Fam3b, FAM3 metabolism regulating signaling molecule B in Rattus norvegicus

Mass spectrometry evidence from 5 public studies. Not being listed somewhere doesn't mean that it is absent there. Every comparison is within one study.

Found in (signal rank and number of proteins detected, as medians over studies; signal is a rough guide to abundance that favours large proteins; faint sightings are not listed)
* saliva — #120 of 360 (1 study)
* submandibular gland — #1400 of 4700 (1 study)
* urine — #930 of 1900 (1 study)

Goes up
* bile acid diet (1% w/w, 10 days) vs control diet, in colonic epithelial cells isolated from male Wistar Munich rats: 1.3x (n=5)
* 24 h after oleic acid vs before treatment, in lung tissue of rats: 2.3x (n=3)